**Polar anionic metabolites in blood plasma of children with mildly active ulcerative colitis before treatment (HILIC negative mode)**

Plasma from children with newly diagnosed, untreated ulcerative colitis of mild activity was extracted with aqueous methanol and analysed by HILIC with negative-mode mass spectrometry. This method detects organic acids, sugars, nucleotides, bile acid conjugates and microbial products such as indoxyl sulfate and hippurate.

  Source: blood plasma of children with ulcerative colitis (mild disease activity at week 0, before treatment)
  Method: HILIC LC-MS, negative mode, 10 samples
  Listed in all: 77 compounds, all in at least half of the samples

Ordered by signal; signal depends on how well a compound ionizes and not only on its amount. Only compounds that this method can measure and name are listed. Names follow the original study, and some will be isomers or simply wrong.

1. Citric acid or Isocitric acid
2. Hydroxybutyric acid or Hydroxyisobutyric acid
3. Succinic acid
4. Hexose
5. Inositol
6. 3-Methyl-2-oxovaleric acid or 4-Methyl-2-oxovaleric acid
7. Glutamic acid
8. Aconitic acid
9. Uracil
10. Erythronic acid or Threonic acid
11. Valeric acid or Methylbutyric acid or Isovaleric acid
12. Xanthine
13. 2-Hydroxyglutaric acid
14. Lactic acid
15. Hippuric acid
16. 2-Oxoisovaleric acid
17. Indoxyl sulfate
18. Anhydroglucose
19. Mesaconic acid
20. Sucrose or Lactose or Trehalose
21. 2-Oxoglutaric acid
22. Fucose
23. Suberic acid
24. 4-Hydroxybenzaldehyde
25. Threitol
26. 3-Methyladipic acid or Pimelic acid
27. Uric acid
28. Uridine
29. N-Acetylglutamic acid
30. Sebacic acid
31. CMPF
32. 1-Methylhistidine
33. Pseudouridine
34. 2-Aminoheptanoic acid
35. Oxalic acid
36. Indolelactic acid
37. 3-Phosphoglyceric acid
38. Glycodeoxycholic acid or Glycochenodeoxycholic acid
39. Malic acid
40. Malonic acid
41. Glucuronic acid
42. Phenyllactic acid: detected in 8 of 10
43. Quinolinic acid
44. Hypoxanthine
45. Glycocholic acid
46. Adonitol or Arabitol
47. Sorbitol
48. Fumaric acid or Maleic acid
49. Hexose phosphate: detected in 9 of 10
50. Glycerol 3-phosphate: detected in 9 of 10
51. 2-Aminoadipic acid: detected in 7 of 10
52. Inosine: detected in 9 of 10
53. 2-Hydroxy-3-methylbutyric acid or Hydroxyisovaleric acid
54. Pantothenic acid
55. 7-Methylxanthine: detected in 8 of 10
56. 2-Aminobutyric acid
57. Glyceric acid
58. IMP
59. Lactose
60. ATP
61. Aspartic acid
62. GDP
63. CMP: detected in 6 of 10
64. 3-Hydroxy-3-methylglutaric acid
65. AMP
66. Adipic acid or Methylglutaric acid
67. Thymine
68. 2-Hydroxy-3-methylvaleric acid or Hydroxyisocaproic acid
69. ADP
70. 4-Pyridoxic acid
71. Valeric acid or Isovaleric acid
72. Homovanillic acid: detected in 9 of 10
73. Hydrocinnamic acid
74. Butyric acid
75. Indole-3-propionic acid: detected in 8 of 10
76. 3-Hydroxyphenylacetic acid: detected in 6 of 10
77. Saccharin: detected in 6 of 10

Citric acid, hydroxybutyrates, succinic acid, hexose and inositol lead, reflecting central energy metabolism and circulating sugars. Gut-microbe-derived compounds such as indoxyl sulfate, hippuric acid and indolelactic acid are also among the detected features.